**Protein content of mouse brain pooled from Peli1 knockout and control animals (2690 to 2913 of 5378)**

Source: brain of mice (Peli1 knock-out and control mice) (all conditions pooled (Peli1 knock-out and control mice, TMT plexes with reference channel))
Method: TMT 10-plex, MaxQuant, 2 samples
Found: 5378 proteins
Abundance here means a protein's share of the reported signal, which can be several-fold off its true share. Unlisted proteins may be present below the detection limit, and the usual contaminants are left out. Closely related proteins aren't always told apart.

AMP deaminase 3 (Ampd3): 17 ppm; Gasdermin-E (Gsdme): 17 ppm; Hyaluronan and proteoglycan link protein 2 (Hapln2): 17 ppm; Vacuolar protein sorting-associated protein 16 homolog (Vps16): 17 ppm; Thioredoxin reductase 2, mitochondrial (Txnrd2): 17 ppm; Complement C1q subcomponent subunit C (C1qc): 17 ppm; Retinol-binding protein 1 (Rbp1): 17 ppm; Small ribosomal subunit protein eS27 (Rps27/Rps27l): 17 ppm; Piezo-type mechanosensitive ion channel component 2 (Piezo2): 17 ppm; DnaJ homolog subfamily A member 4 (Dnaja4): 17 ppm; Large neutral amino acids transporter small subunit 1 (Slc7a5): 17 ppm; Metal transporter CNNM1 (Cnnm1): 17 ppm; Adenylate cyclase type 1 (Adcy1): 17 ppm.
Triokinase/FMN cyclase (Tkfc): 16 ppm; Endoplasmic reticulum transmembrane helix translocase (Atp13a1): 16 ppm; Plasmolipin (Pllp): 16 ppm; Echinoderm microtubule-associated protein-like 1 (Eml1): 16 ppm; CKLF-like MARVEL transmembrane domain-containing protein 4 (Cmtm4): 16 ppm; Trafficking protein particle complex subunit 11 (Trappc11): 16 ppm; Zinc finger RNA-binding protein (Zfr): 16 ppm; ADP-ribose glycohydrolase MACROD1 (Macrod1): 16 ppm; RNA-binding protein Musashi homolog 2 (Msi2): 16 ppm; Tetratricopeptide repeat protein 9B (Ttc9b): 16 ppm; Small ribosomal subunit protein mS23 (Mrps23): 16 ppm; Fragile X messenger ribonucleoprotein 1 (Fmr1): 16 ppm; ADP-ribosylation factor 4 (Arf4): 16 ppm.
Membrane-bound acylglycerophosphatidylinositol O-acyltransferase MBOAT7 (Mboat7): 16 ppm; FSD1-like protein (Fsd1l): 16 ppm; Rab5 GDP/GTP exchange factor (Rabgef1): 16 ppm; UPF0606 protein KIAA1549 (Kiaa1549): 16 ppm; Immunoglobulin superfamily member 21 (Igsf21): 16 ppm; Eukaryotic translation initiation factor 3 subunit M (Eif3m): 16 ppm; Carboxypeptidase M (Cpm): 16 ppm; Actin-histidine N-methyltransferase (Setd3): 16 ppm; Proteasome inhibitor PI31 subunit (Psmf1): 16 ppm; Fatty acid-binding protein, brain (Fabp7): 16 ppm; Hsp70-binding protein 1 (Hspbp1): 16 ppm; 17S U2 SnRNP complex component HTATSF1 (Htatsf1): 16 ppm; Syntaxin-6 (Stx6): 16 ppm.
Cullin-4B (Cul4b): 16 ppm; Synaptophysin-like protein 1 (Sypl1): 16 ppm; Cyclin-dependent kinase 16 (Cdk16): 16 ppm; Dystrophin (Dmd): 16 ppm; Ubiquinol-cytochrome c reductase complex assembly factor 2 (Uqcc2): 16 ppm; Mitochondrial import inner membrane translocase subunit Tim10 (Timm10): 16 ppm; Synaptic vesicle glycoprotein 2C (Sv2c): 16 ppm; Leucine zipper putative tumor suppressor 1 (Lzts1): 16 ppm; Katanin p80 WD40 repeat-containing subunit B1 (Katnb1): 16 ppm; GPI-anchor transamidase component PIGS (Pigs): 16 ppm; Spondin-1 (Spon1): 16 ppm; Rho GTPase-activating protein 23 (Arhgap23): 16 ppm; Protein PRRC2A (Prrc2a): 16 ppm.
Protein phosphatase inhibitor 2 (Ppp1r2): 16 ppm; Tubulin--tyrosine ligase-like protein 12 (Ttll12): 16 ppm; U1 small nuclear ribonucleoprotein A (Snrpa): 16 ppm; WD repeat-containing protein 41 (Wdr41): 16 ppm; RAB7A-interacting MON1-CCZ1 complex subunit 1 (Rimoc1): 16 ppm; DIS3-like exonuclease 2 (Dis3l2): 16 ppm; Annexin A1 (Anxa1): 16 ppm; Calcium-regulated heat stable protein 1 (Carhsp1): 16 ppm; Protein zer-1 homolog (Zer1): 16 ppm; Reticulocalbin-1 (Rcn1): 16 ppm; Trafficking protein particle complex subunit 1 (Trappc1): 16 ppm; PALM2-AKAP2 fusion protein (Pakap): 16 ppm; Alpha-ketoglutarate-dependent dioxygenase FTO (Fto): 16 ppm.
Serum paraoxonase/arylesterase 2 (Pon2): 16 ppm; Rho GDP-dissociation inhibitor 2 (Arhgdib): 16 ppm; Guanosine-3',5'-bis(diphosphate) 3'-pyrophosphohydrolase MESH1 (Hddc3): 16 ppm; Laminin subunit alpha-2 (Lama2): 16 ppm; Transcription factor BTF3 homolog 4 (Btf3l4): 16 ppm; Host cell factor 1 (Hcfc1): 16 ppm; Magnesium-dependent phosphatase 1 (Mdp1): 16 ppm; 6-phosphofructo-2-kinase/fructose-2,6-bisphosphatase 2 (Pfkfb2): 16 ppm; Prefoldin subunit 2 (Pfdn2): 16 ppm; Complement C4-B (C4b): 16 ppm; Iron-sulfur cluster assembly factor IBA57, mitochondrial (Iba57): 15 ppm; Lysosome-associated membrane glycoprotein 1 (Lamp1): 15 ppm; Serine protease HTRA2, mitochondrial (Htra2): 15 ppm.
Hydroxyacylglutathione hydrolase-like protein (Haghl): 15 ppm; WASH complex subunit 5 (Washc5): 15 ppm; Anillin (Anln): 15 ppm; Tripeptidyl-peptidase 1 (Tpp1): 15 ppm; Fructosamine-3-kinase (Fn3k): 15 ppm; SWI/SNF-related matrix-associated actin-dependent regulator of chromatin subfamily A member 2 (Smarca2): 15 ppm; Armadillo repeat-containing protein 8 (Armc8): 15 ppm; Protein ERGIC-53 (Lman1): 15 ppm; SH2 domain-containing protein 5 (Sh2d5): 15 ppm; 3',5'-cyclic-AMP phosphodiesterase 4A (Pde4a): 15 ppm; Glutamate receptor ionotropic, delta-1 (Grid1): 15 ppm; Huntingtin-interacting protein 1 (Hip1): 15 ppm; Protein kish-A (Tmem167a): 15 ppm.
Charged multivesicular body protein 1a (Chmp1a): 15 ppm; Thioredoxin domain-containing protein 12 (Txndc12): 15 ppm; Cyclin-dependent kinase 13 (Cdk13): 15 ppm; Tubulin-specific chaperone C (Tbcc): 15 ppm; Ciliary neurotrophic factor receptor subunit alpha (Cntfr): 15 ppm; Ras-related protein R-Ras (Rras): 15 ppm; 5'-AMP-activated protein kinase subunit gamma-2 (Prkag2): 15 ppm; Ankyrin repeat and MYND domain-containing protein 2 (Ankmy2): 15 ppm; Probable E3 ubiquitin-protein ligase HERC4 (Herc4): 15 ppm; rRNA 2'-O-methyltransferase fibrillarin (Fbl): 15 ppm; N-acetylneuraminate-9-phosphate synthase (Nans): 15 ppm; GDNF family receptor alpha-2 (Gfra2): 15 ppm; Agrin (Agrn): 15 ppm.
Multifunctional protein CAD (Cad): 15 ppm; Protein Niban 2 (Niban2): 15 ppm; ELKS/Rab6-interacting/CAST family member 1 (Erc1): 15 ppm; Calcipressin-1 (Rcan1): 15 ppm; Putative hydrolase DDAH2 (Ddah2): 15 ppm; Cell division cycle 5-like protein (Cdc5l): 15 ppm; Protein LZIC (Lzic): 15 ppm; Methylthioribose-1-phosphate isomerase (Mri1): 15 ppm; Thrombospondin type-1 domain-containing protein 7A (Thsd7a): 15 ppm; LRP chaperone MESD (Mesd): 15 ppm; Solute carrier family 12 member 6 (Slc12a6): 15 ppm; Vesicle-associated membrane protein 7 (Vamp7): 15 ppm; CAAX prenyl protease 1 homolog (Zmpste24): 15 ppm.
Geranylgeranyl transferase type-2 subunit beta (Rabggtb): 15 ppm; Phosphatidylinositol 4,5-bisphosphate 3-kinase catalytic subunit beta isoform (Pik3cb): 15 ppm; Cell division cycle protein 16 homolog (Cdc16): 15 ppm; Acidic fibroblast growth factor intracellular-binding protein (Fibp): 15 ppm; E3 ubiquitin-protein ligase HECTD1 (Hectd1): 15 ppm; Embigin (Emb): 15 ppm; Arpin (Arpin): 15 ppm; Translocon-associated protein subunit alpha (Ssr1): 15 ppm; E3 ubiquitin-protein ligase TRIM37 (Trim37): 15 ppm; Nesprin-2 (Syne2): 15 ppm; Large ribosomal subunit protein mL51 (Mrpl51): 15 ppm; UBX domain-containing protein 1 (Ubxn1): 15 ppm; RNA-binding protein EWS (Ewsr1): 15 ppm.
Sodium/bile acid cotransporter 4 (Slc10a4): 15 ppm; Cytochrome P450 2D26 (Cyp2d26): 15 ppm; Outer kinetochore KNL1 complex subunit ZWINT (Zwint): 15 ppm; NAD-dependent protein deacylase sirtuin-5, mitochondrial (Sirt5): 15 ppm; ABC-type oligopeptide transporter ABCB9 (Abcb9): 15 ppm; Adenylate cyclase type 2 (Adcy2): 15 ppm; Protein dpy-30 homolog (Dpy30): 15 ppm; 5'(3')-deoxyribonucleotidase, mitochondrial (Nt5m): 15 ppm; Prolyl 3-hydroxylase OGFOD1 (Ogfod1): 15 ppm; Calcium-independent phospholipase A2-gamma (Pnpla8): 15 ppm; DnaJ homolog subfamily C member 3 (Dnajc3): 15 ppm; Ras and Rab interactor 1 (Rin1): 15 ppm; Phosphatidylinositol-3,5-bisphosphate 3-phosphatase MTMR2 (Mtmr2): 15 ppm.
Tissue factor (F3): 15 ppm; Pinin (Pnn): 15 ppm; DDB1- and CUL4-associated factor 7 (Dcaf7): 15 ppm; Syntaxin-binding protein 6 (Stxbp6): 14 ppm; Serine/threonine-protein kinase TAO2 (Taok2): 14 ppm; Transmembrane protein 163 (Tmem163): 14 ppm; Regulator of G-protein signaling 9 (Rgs9): 14 ppm; Ribosyldihydronicotinamide dehydrogenase [quinone] (Nqo2): 14 ppm; H-2 class I histocompatibility antigen, D-B alpha chain (H2-D1/H2-L): 14 ppm; Integral membrane protein 2B (Itm2b): 14 ppm; Histone-arginine methyltransferase CARM1 (Carm1): 14 ppm; LIM and senescent cell antigen-like-containing domain protein 1 (Lims1): 14 ppm; Eukaryotic translation elongation factor 1 epsilon-1 (Eef1e1): 14 ppm.
Protein phosphatase 1B (Ppm1b): 14 ppm; Oxygen-dependent coproporphyrinogen-III oxidase, mitochondrial (Cpox): 14 ppm; Prosaposin receptor GPR37 (Gpr37): 14 ppm; Ribosomal protein eL22-like 1 (Rpl22l1): 14 ppm; Sister chromatid cohesion protein PDS5 homolog B (Pds5b): 14 ppm; Glucose-induced degradation protein 8 homolog (Gid8): 14 ppm; Acireductone dioxygenase (Adi1): 14 ppm; Protein numb homolog (Numb): 14 ppm; Regulator of microtubule dynamics protein 1 (Rmdn1): 14 ppm; Secretogranin-3 (Scg3): 14 ppm; Phosphopentomutase (Pgm2): 14 ppm; Acetyl-coenzyme A synthetase 2-like, mitochondrial (Acss1): 14 ppm; Quinone oxidoreductase-like protein 2 (Cryzl2): 14 ppm.
Putative phospholipase B-like 2 (Plbd2): 14 ppm; Scaffold protein ILK (Ilk): 14 ppm; Protein RER1 (Rer1): 14 ppm; Pyrroline-5-carboxylate reductase 3 (Pycr3): 14 ppm; Protein PBDC1 (Pbdc1): 14 ppm; Transport and Golgi organization protein 1 homolog (Mia3): 14 ppm; RNA-binding protein Nova-1 (Nova1): 14 ppm; Dipeptidyl peptidase 8 (Dpp8): 14 ppm; RUN domain-containing protein 3A (Rundc3a): 14 ppm; Receptor-type tyrosine-protein phosphatase-like N (Ptprn): 14 ppm; Pyrroline-5-carboxylate reductase 2 (Pycr2): 14 ppm; Dual specificity mitogen-activated protein kinase kinase 7 (Map2k7): 14 ppm; Bifunctional coenzyme A synthase (Coasy): 14 ppm.
Guanine nucleotide-exchange factor SEC12 (Preb): 14 ppm; HCLS1-associated protein X-1 (Hax1): 14 ppm; Ubiquitin domain-containing protein UBFD1 (Ubfd1): 14 ppm; Intersectin-2 (Itsn2): 14 ppm; Ras-related protein Rab-33A (Rab33a): 14 ppm; Coiled-coil domain-containing protein 93 (Ccdc93): 14 ppm; Coiled-coil domain-containing protein 124 (Ccdc124): 14 ppm; Protein XRP2 (Rp2): 14 ppm; Solute carrier family 7 member 14 (Slc7a14): 14 ppm; Arginine and glutamate-rich protein 1 (Arglu1): 14 ppm; Acid-sensing ion channel 1 (Asic1): 14 ppm; Golgi phosphoprotein 3 (Golph3): 14 ppm; Ras-related protein Rab-31 (Rab31): 14 ppm.
RAC-alpha serine/threonine-protein kinase (Akt1): 14 ppm; Glutaryl-CoA dehydrogenase, mitochondrial (Gcdh): 14 ppm; ADP-ribose glycohydrolase MACROD2 (Macrod2): 14 ppm; Transmembrane 9 superfamily member 4 (Tm9sf4): 14 ppm; Vacuolar protein sorting-associated protein 37B (Vps37b): 14 ppm; Beclin-1 (Becn1): 14 ppm; Polyribonucleotide nucleotidyltransferase 1, mitochondrial (Pnpt1): 14 ppm; Alpha-parvin (Parva): 14 ppm; Protein SCO1 homolog, mitochondrial (Sco1): 14 ppm; Malonyl-CoA-acyl carrier protein transacylase, mitochondrial (Mcat): 14 ppm; Ectonucleoside triphosphate diphosphohydrolase 2 (Entpd2): 14 ppm; Nucleolar and coiled-body phosphoprotein 1 (Nolc1): 14 ppm; Dystrophia myotonica WD repeat-containing protein (Dmwd): 14 ppm.
Vam6/Vps39-like protein (Vps39): 14 ppm; G-protein coupled receptor-associated protein LMBRD2 (Lmbrd2): 14 ppm; Ribose-phosphate pyrophosphokinase 2 (Prps2): 14 ppm; Cleavage and polyadenylation specificity factor subunit 7 (Cpsf7): 14 ppm; Sodium bicarbonate cotransporter 3 (Slc4a7): 14 ppm; Membrane protein MLC1 (Mlc1): 14 ppm; Protein HID1 (Hid1): 14 ppm; Gem-associated protein 5 (Gemin5): 14 ppm; Phosphatidylinositol 3-kinase regulatory subunit alpha (Pik3r1): 14 ppm; Inter-alpha-trypsin inhibitor heavy chain H3 (Itih3): 14 ppm; Protein phosphatase 1 regulatory subunit 14A (Ppp1r14a): 14 ppm; Centriole, cilia and spindle-associated protein (Ccsap): 14 ppm; Cysteine protease ATG4B (Atg4b): 13 ppm.
Formin-binding protein 1-like (Fnbp1l): 13 ppm; Mitochondrial coenzyme A transporter SLC25A42 (Slc25a42): 13 ppm; BTB/POZ domain-containing protein 8 (Btbd8): 13 ppm.